**PF3D7_1463700 Cyclin 1 in Plasmodium falciparum**

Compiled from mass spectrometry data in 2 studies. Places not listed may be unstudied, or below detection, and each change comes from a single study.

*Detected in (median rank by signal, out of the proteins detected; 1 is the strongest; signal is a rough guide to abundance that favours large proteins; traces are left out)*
  cultured cells; rank 2500 of 4100 (1 study)
  gametocytes; rank 3200 of 4700 (1 study)
  asexual blood stage (Plasmodium falciparum with Homo sapiens); rank 4000 of 5900 (1 study)